PSPH O-phosphoserine phosphohydrolase, Gallus gallus

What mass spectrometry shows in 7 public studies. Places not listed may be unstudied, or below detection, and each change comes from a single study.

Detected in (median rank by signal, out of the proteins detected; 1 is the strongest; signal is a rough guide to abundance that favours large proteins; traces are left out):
• DT40 cells — #1000 of 5100 (2 studies, 720 to 1400)
• breast muscle — #530 of 1300 (1 study)
• embryonic fibroblasts — #1400 of 2300 (1 study)
• liver — #2200 of 5300 (1 study)
• brain — #3400 of 6300 (1 study)

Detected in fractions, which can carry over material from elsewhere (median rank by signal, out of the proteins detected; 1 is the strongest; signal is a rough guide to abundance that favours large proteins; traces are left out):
• DT40 cells, chromatin — #1400 of 5700 (1 study)

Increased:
• chondrogenic micromass cultures from chicken embryonic limb bud chondroprogenitor cells; day 15 vs day 1 of chondrogenic culture: 32-fold (n=3)
• chondrogenic micromass cultures from chicken embryonic limb bud chondroprogenitor cells; day 6 vs day 1 of chondrogenic culture: 6.4-fold (n=3)